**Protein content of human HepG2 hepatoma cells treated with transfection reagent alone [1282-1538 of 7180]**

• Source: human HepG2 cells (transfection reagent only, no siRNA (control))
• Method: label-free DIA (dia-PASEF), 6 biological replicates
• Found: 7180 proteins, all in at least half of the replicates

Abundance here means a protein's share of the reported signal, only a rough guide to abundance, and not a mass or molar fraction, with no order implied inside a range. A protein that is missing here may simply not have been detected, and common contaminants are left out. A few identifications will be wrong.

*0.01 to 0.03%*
• A1CF (APOBEC1 complementation factor) [Q9NQ94]
• ABHD12 (Lysophosphatidylserine lipase ABHD12) [Q8N2K0]
• ACADVL (Very long-chain specific acyl-CoA dehydrogenase, mitochondrial) [P49748]
• ACOT13 (Acyl-coenzyme A thioesterase 13) [Q9NPJ3]
• ACOT7 (Cytosolic acyl coenzyme A thioester hydrolase) [O00154]
• ACOT9 (Acyl-coenzyme A thioesterase 9, mitochondrial) [Q9Y305]
• ADAR (Double-stranded RNA-specific adenosine deaminase) [P55265]
• ADK (Adenosine kinase) [P55263]
• AK1 (Adenylate kinase isoenzyme 1) [P00568]
• ALDH9A1 (4-trimethylaminobutyraldehyde dehydrogenase) [P49189]
• ANXA11 (Annexin A11) [P50995]
• AP2A1 (AP-2 complex subunit alpha-1) [O95782]
• APEH (Acylamino-acid-releasing enzyme) [P13798]
• ARID3A (AT-rich interactive domain-containing protein 3A) [Q99856]
• ARPC3 (Actin-related protein 2/3 complex subunit 3) [O15145]
• ARPC5 (Actin-related protein 2/3 complex subunit 5) [O15511]
• ASAH1 (Acid ceramidase) [Q13510]
• ASF1A (Histone chaperone ASF1A) [Q9Y294]
• ASS1 (Argininosuccinate synthase) [P00966]
• ATL2 (Atlastin-2) [Q8NHH9]
• ATP1B3 (Sodium/potassium-transporting ATPase subunit beta-3) [P54709]
• ATP2B1 (Plasma membrane calcium-transporting ATPase 1) [P20020]
• ATP5MK (ATP synthase F(0) complex subunit k, mitochondrial) [Q96IX5]
• AUH (Methylglutaconyl-CoA hydratase, mitochondrial) [Q13825]
• BAG2 (BAG family molecular chaperone regulator 2) [O95816]
• BAG6 (Large proline-rich protein BAG6) [P46379]
• BAX (Apoptosis regulator BAX) [Q07812]
• BCCIP (BRCA2 and CDKN1A-interacting protein) [Q9P287]
• BTF3L4 (Transcription factor BTF3 homolog 4) [Q96K17]
• C11orf98 (Uncharacterized protein C11orf98) [E9PRG8]
• CAMK2D (Calcium/calmodulin-dependent protein kinase type II subunit delta) [Q13557]
• CAPN1 (Calpain-1 catalytic subunit) [P07384]
• CCAR1 (Cell division cycle and apoptosis regulator protein 1) [Q8IX12]
• CD2BP2 (CD2 antigen cytoplasmic tail-binding protein 2) [O95400]
• CDK5RAP3 (CDK5 regulatory subunit-associated protein 3) [Q96JB5]
• CEP131 (Centrosomal protein of 131 kDa) [Q9UPN4]
• CFDP1 (Craniofacial development protein 1) [Q9UEE9]
• CHERP (Calcium homeostasis endoplasmic reticulum protein) [Q8IWX8]
• CHLSN (Protein cholesin) [Q9BRJ6]
• CHMP1A (Charged multivesicular body protein 1a) [Q9HD42]
• CLINT1 (Clathrin interactor 1) [Q14677]
• CLUH (Clustered mitochondria protein homolog) [O75153]
• COX20 (Cytochrome c oxidase assembly protein COX20, mitochondrial) [Q5RI15]
• COX6B1 (Cytochrome c oxidase subunit 6B1) [P14854]
• CPD (Carboxypeptidase D) [O75976]
• CSNK2B (Casein kinase II subunit beta) [P67870]
• CTSH (Pro-cathepsin H) [P09668]
• CUTA (Protein CutA) [O60888]
• CXADR (Coxsackievirus and adenovirus receptor) [P78310]
• DDRGK1 (DDRGK domain-containing protein 1) [Q96HY6]
• DDX46 (Probable ATP-dependent RNA helicase DDX46) [Q7L014]
• DENR (Density-regulated protein) [O43583]
• DHX30 (ATP-dependent RNA helicase DHX30) [Q7L2E3]
• DNAJA3 (DnaJ homolog subfamily A member 3, mitochondrial) [Q96EY1]
• DNAJC9 (DnaJ homolog subfamily C member 9) [Q8WXX5]
• DNM1L (Dynamin-1-like protein) [O00429]
• DNPEP (Aspartyl aminopeptidase) [Q9ULA0]
• DPM1 (Dolichol-phosphate mannosyltransferase subunit 1) [O60762]
• DSG2 (Desmoglein-2) [Q14126]
• DUT (Deoxyuridine 5'-triphosphate nucleotidohydrolase, mitochondrial) [P33316]
• ECHDC1 (Ethylmalonyl-CoA decarboxylase) [Q9NTX5]
• EDC4 (Enhancer of mRNA-decapping protein 4) [Q6P2E9]
• EHHADH (Peroxisomal bifunctional enzyme) [Q08426]
• EIF2A (Eukaryotic translation initiation factor 2A) [Q9BY44]
• EIF3G (Eukaryotic translation initiation factor 3 subunit G) [O75821]
• EPCAM (Epithelial cell adhesion molecule) [P16422]
• ERAL1 (GTPase Era, mitochondrial) [O75616]
• ERLIN1 (Erlin-1) [O75477]
• ERMP1 (Endoplasmic reticulum metallopeptidase 1) [Q7Z2K6]
• ETHE1 (Persulfide dioxygenase ETHE1, mitochondrial) [O95571]
• EXOSC10 (Exosome complex component 10) [Q01780]
• EXOSC2 (Exosome complex component RRP4) [Q13868]
• EXOSC7 (Exosome complex component RRP42) [Q15024]
• EXOSC8 (Exosome complex component RRP43) [Q96B26]
• EXOSC9 (Exosome complex component RRP45) [Q06265]
• FTSJ3 (pre-rRNA 2'-O-ribose RNA methyltransferase FTSJ3) [Q8IY81]
• GALE (UDP-glucose 4-epimerase) [Q14376]
• GALK1 (Galactokinase) [P51570]
• GCDH (Glutaryl-CoA dehydrogenase, mitochondrial) [Q92947]
• GCLC (Glutamate--cysteine ligase catalytic subunit) [P48506]
• GCN1 (Stalled ribosome sensor GCN1) [Q92616]
• GGCT (Gamma-glutamylcyclotransferase) [O75223]
• GHITM (Growth hormone-inducible transmembrane protein) [Q9H3K2]
• GLUL (Glutamine synthetase) [P15104]
• GPD1 (Glycerol-3-phosphate dehydrogenase [NAD(+)], cytoplasmic) [P21695]
• GSTA1 (Glutathione S-transferase A1) [P08263]
• HAT1 (Histone acetyltransferase type B catalytic subunit) [O14929]
• HEBP1 (Heme-binding protein 1) [Q9NRV9]
• HGD (Homogentisate 1,2-dioxygenase) [Q93099]
• HINT2 (Adenosine 5'-monophosphoramidase HINT2) [Q9BX68]
• HNRNPUL1 (Heterogeneous nuclear ribonucleoprotein U-like protein 1) [Q9BUJ2]
• HRAS (GTPase HRas) [P01112]
• HSD17B11 (Estradiol 17-beta-dehydrogenase 11) [Q8NBQ5]
• IDE (Insulin-degrading enzyme) [P14735]
• IK (Protein Red) [Q13123]
• IWS1 (Protein IWS1 homolog) [Q96ST2]
• JUP (Junction plakoglobin) [P14923]
• KRR1 (KRR1 small subunit processome component homolog) [Q13601]
• LAMA5 (Laminin subunit alpha-5) [O15230]
• LAMB1 (Laminin subunit beta-1) [P07942]
• LGALS3BP (Galectin-3-binding protein) [Q08380]
• LIMA1 (LIM domain and actin-binding protein 1) [Q9UHB6]
• LLPH (Protein LLP homolog) [Q9BRT6]
• LMF2 (Lipase maturation factor 2) [Q9BU23]
• LMO7 (LIM domain only protein 7) [Q8WWI1]
• LSM12 (Protein LSM12) [Q3MHD2]
• LSM6 (U6 snRNA-associated Sm-like protein LSm6) [P62312]
• LSS (Lanosterol synthase) [P48449]
• LTA4H (Leukotriene A-4 hydrolase) [P09960]
• MACROH2A2 (Core histone macro-H2A.2) [Q9P0M6]
• MAP2K2 (Dual specificity mitogen-activated protein kinase kinase 2) [P36507]
• MBD2 (Methyl-CpG-binding domain protein 2) [Q9UBB5]
• MRPL1 (Large ribosomal subunit protein uL1m) [Q9BYD6]
• MRPL13 (Large ribosomal subunit protein uL13m) [Q9BYD1]
• MRPL19 (Large ribosomal subunit protein bL19m) [P49406]
• MRPL23 (Large ribosomal subunit protein uL23m) [Q16540]
• MRPL24 (Large ribosomal subunit protein uL24m) [Q96A35]
• MRPL40 (Large ribosomal subunit protein mL40) [Q9NQ50]
• MRPL41 (Large ribosomal subunit protein mL41) [Q8IXM3]
• MRPL47 (Large ribosomal subunit protein uL29m) [Q9HD33]
• MRPS22 (Small ribosomal subunit protein mS22) [P82650]
• MRPS26 (Small ribosomal subunit protein mS26) [Q9BYN8]
• MRPS31 (Small ribosomal subunit protein mS31) [Q92665]
• MRPS9 (Small ribosomal subunit protein uS9m) [P82933]
• MSH2 (DNA mismatch repair protein Msh2) [P43246]
• MT-ATP6 (ATP synthase F(0) complex subunit a) [P00846]
• MTA2 (Metastasis-associated protein MTA2) [O94776]
• MTAP (S-methyl-5'-thioadenosine phosphorylase) [Q13126]
• MTREX (Exosome RNA helicase MTR4) [P42285]
• MVP (Major vault protein) [Q14764]
• NAMPT (Nicotinamide phosphoribosyltransferase) [P43490]
• NCAPG2 (Condensin-2 complex subunit G2) [Q86XI2]
• NDRG3 (Protein NDRG3) [Q9UGV2]
• NDUFA11 (NADH dehydrogenase [ubiquinone] 1 alpha subcomplex subunit 11) [Q86Y39]
• NDUFA12 (NADH dehydrogenase [ubiquinone] 1 alpha subcomplex subunit 12) [Q9UI09]
• NDUFA7 (NADH dehydrogenase [ubiquinone] 1 alpha subcomplex subunit 7) [O95182]
• NDUFA8 (NADH dehydrogenase [ubiquinone] 1 alpha subcomplex subunit 8) [P51970]
• NDUFB10 (NADH dehydrogenase [ubiquinone] 1 beta subcomplex subunit 10) [O96000]
• NDUFS2 (NADH dehydrogenase [ubiquinone] iron-sulfur protein 2, mitochondrial) [O75306]
• NDUFS4 (NADH dehydrogenase [ubiquinone] iron-sulfur protein 4, mitochondrial) [O43181]
• NDUFS8 (NADH dehydrogenase [ubiquinone] iron-sulfur protein 8, mitochondrial) [O00217]
• NFS1 (Cysteine desulfurase) [Q9Y697]
• NFU1 (NFU1 iron-sulfur cluster scaffold homolog, mitochondrial) [Q9UMS0]
• NHP2 (H/ACA ribonucleoprotein complex subunit 2) [Q9NX24]
• NIF3L1 (NIF3-like protein 1) [Q9GZT8]
• NNT (NAD(P) transhydrogenase, mitochondrial) [Q13423]
• NOB1 (RNA-binding protein NOB1) [Q9ULX3]
• NOC2L (Nucleolar complex protein 2 homolog) [Q9Y3T9]
• NOL11 (Nucleolar protein 11) [Q9H8H0]
• NSUN2 (RNA cytosine C(5)-methyltransferase NSUN2) [Q08J23]
• NUCB1 (Nucleobindin-1) [Q02818]
• NUCB2 (Nucleobindin-2) [P80303]
• NUCKS1 (Nuclear ubiquitous casein and cyclin-dependent kinase substrate 1) [Q9H1E3]
• OGDH (2-oxoglutarate dehydrogenase complex component E1) [Q02218]
• OGFR (Opioid growth factor receptor) [Q9NZT2]
• OXA1L (Mitochondrial inner membrane protein OXA1L) [Q15070]
• P4HA1 (Prolyl 4-hydroxylase subunit alpha-1) [P13674]
• PAFAH1B2 (Platelet-activating factor acetylhydrolase IB subunit alpha2) [P68402]
• PAH (Phenylalanine-4-hydroxylase) [P00439]
• PARP2 (Poly [ADP-ribose] polymerase 2) [Q9UGN5]
• PDCD5 (Programmed cell death protein 5) [O14737]
• PDIA5 (Protein disulfide-isomerase A5) [Q14554]
• PDK1 ([Pyruvate dehydrogenase (acetyl-transferring)] kinase isozyme 1, mitochondrial) [Q15118]
• PELP1 (Proline-, glutamic acid- and leucine-rich protein 1) [Q8IZL8]
• PEPD (Xaa-Pro dipeptidase) [P12955]
• PFN2 (Profilin-2) [P35080]
• PGM3 (Phosphoacetylglucosamine mutase) [O95394]
• PLOD1 (Procollagen-lysine,2-oxoglutarate 5-dioxygenase 1) [Q02809]
• PLOD3 (Multifunctional procollagen lysine hydroxylase and glycosyltransferase LH3) [O60568]
• PLPBP (Pyridoxal phosphate homeostasis protein) [O94903]
• POLDIP2 (Polymerase delta-interacting protein 2) [Q9Y2S7]
• POLR1C (DNA-directed RNA polymerases I and III subunit RPAC1) [O15160]
• PPIG (Peptidyl-prolyl cis-trans isomerase G) [Q13427]
• PPP2CA (Serine/threonine-protein phosphatase 2A catalytic subunit alpha isoform) [P67775]
• PRPF3 (U4/U6 small nuclear ribonucleoprotein Prp3) [O43395]
• PRPS1 (Ribose-phosphate pyrophosphokinase 1) [P60891]
• PRPSAP1 (Phosphoribosyl pyrophosphate synthase-associated protein 1) [Q14558]
• PSMD8 (26S proteasome non-ATPase regulatory subunit 8) [P48556]
• PUM3 (Pumilio homolog 3) [Q15397]
• RAB10 (Ras-related protein Rab-10) [P61026]
• RAB4A (Ras-related protein Rab-4A) [P20338]
• RABL6 (Rab-like protein 6) [Q3YEC7]
• RBM12 (RNA-binding protein 12) [Q9NTZ6]
• RBX1 (E3 ubiquitin-protein ligase RBX1) [P62877]
• RCN2 (Reticulocalbin-2) [Q14257]
• RETREG3 (Reticulophagy regulator 3) [Q86VR2]
• RMDN3 (Regulator of microtubule dynamics protein 3) [Q96TC7]
• RPA1 (Replication protein A 70 kDa DNA-binding subunit) [P27694]
• RPA2 (Replication protein A 32 kDa subunit) [P15927]
• RPF2 (Ribosome production factor 2 homolog) [Q9H7B2]
• RRP12 (RRP12-like protein) [Q5JTH9]
• SAMM50 (Sorting and assembly machinery component 50 homolog) [Q9Y512]
• SAR1B (Small COPII coat GTPase SAR1B) [Q9Y6B6]
• SART1 (U4/U6.U5 tri-snRNP-associated protein 1) [O43290]
• SEC24D (Protein transport protein Sec24D) [O94855]
• SEC63 (Translocation protein SEC63 homolog) [Q9UGP8]
• SEPTIN7 (Septin-7) [Q16181]
• SERF2 (Small EDRK-rich factor 2) [P84101]
• SERPINB1 (Leukocyte elastase inhibitor) [P30740]
• SF3B4 (Splicing factor 3B subunit 4) [Q15427]
• SGPL1 (Sphingosine-1-phosphate lyase 1) [O95470]
• SLC25A11 (Mitochondrial 2-oxoglutarate/malate carrier protein) [Q02978]
• SLC25A4 (ADP/ATP translocase 1) [P12235]
• SMC1A (Structural maintenance of chromosomes protein 1A) [Q14683]
• SMN1 (Survival motor neuron protein) [Q16637]
• SMU1 (WD40 repeat-containing protein SMU1) [Q2TAY7]
• SNRPB2 (U2 small nuclear ribonucleoprotein B'') [P08579]
• SNTB2 (Beta-2-syntrophin) [Q13425]
• SNX1 (Sorting nexin-1) [Q13596]
• SNX5 (Sorting nexin-5) [Q9Y5X3]
• SPNS1 (Protein spinster homolog 1) [Q9H2V7]
• SRRM1 (Serine/arginine repetitive matrix protein 1) [Q8IYB3]
• SRSF10 (Serine/arginine-rich splicing factor 10) [O75494]
• STARD10 (START domain-containing protein 10) [Q9Y365]
• STAT1 (Signal transducer and activator of transcription 1-alpha/beta) [P42224]
• STRN3 (Striatin-3) [Q13033]
• STT3B (Dolichyl-diphosphooligosaccharide--protein glycosyltransferase subunit STT3B) [Q8TCJ2]
• SYNGR2 (Synaptogyrin-2) [O43760]
• TAF15 (TATA-binding protein-associated factor 2N) [Q92804]
• TAPBP (Tapasin) [O15533]
• TARS1 (Threonine--tRNA ligase 1, cytoplasmic) [P26639]
• TBCB (Tubulin-folding cofactor B) [Q99426]
• TFB1M (Dimethyladenosine transferase 1, mitochondrial) [Q8WVM0]
• TGOLN2 (Trans-Golgi network integral membrane protein 2) [O43493]
• TIMM44 (Mitochondrial import inner membrane translocase subunit TIM44) [O43615]
• TM9SF1 (Transmembrane 9 superfamily member 1) [O15321]
• TM9SF2 (Transmembrane 9 superfamily member 2) [Q99805]
• TM9SF4 (Transmembrane 9 superfamily member 4) [Q92544]
• TMED5 (Transmembrane emp24 domain-containing protein 5) [Q9Y3A6]
• TMEM123 (Porimin) [Q8N131]
• TMEM230 (Transmembrane protein 230) [Q96A57]
• TMEM70 (Transmembrane protein 70, mitochondrial) [Q9BUB7]
• TMT1B (Thiol S-methyltransferase TMT1B) [Q6UX53]
• TNPO1 (Transportin-1) [Q92973]
• TRIM25 (E3 ubiquitin/ISG15 ligase TRIM25) [Q14258]
• TUBB2A (Tubulin beta-2A chain) [Q13885]
• TXLNA (Alpha-taxilin) [P40222]
• U2SURP (U2 snRNP-associated SURP motif-containing protein) [O15042]
• UAP1 (UDP-N-acetylhexosamine pyrophosphorylase) [Q16222]
• UBXN4 (UBX domain-containing protein 4) [Q92575]
• UFL1 (E3 UFM1-protein ligase 1) [O94874]
• UFM1 (Ubiquitin-fold modifier 1) [P61960]
• UROD (Uroporphyrinogen decarboxylase) [P06132]
• USP5 (Ubiquitin carboxyl-terminal hydrolase 5) [P45974]
• UTP3 (Something about silencing protein 10) [Q9NQZ2]
• VAMP8 (Vesicle-associated membrane protein 8) [Q9BV40]
• VIM (Vimentin) [P08670]
• VRK1 (Serine/threonine-protein kinase VRK1) [Q99986]
• WARS1 (Tryptophan--tRNA ligase, cytoplasmic) [P23381]
• WDR5 (WD repeat-containing protein 5) [P61964]
• YAP1 (Transcriptional coactivator YAP1) [P46937]
• YBX3 (Y-box-binding protein 3) [P16989]
• YES1 (Tyrosine-protein kinase Yes) [P07947]
• YTHDF3 (YTH domain-containing family protein 3) [Q7Z739]
• YWHAH (14-3-3 protein eta) [Q04917]
• ZC3HAV1 (Zinc finger CCCH-type antiviral protein 1) [Q7Z2W4]
• ZFR (Zinc finger RNA-binding protein) [Q96KR1]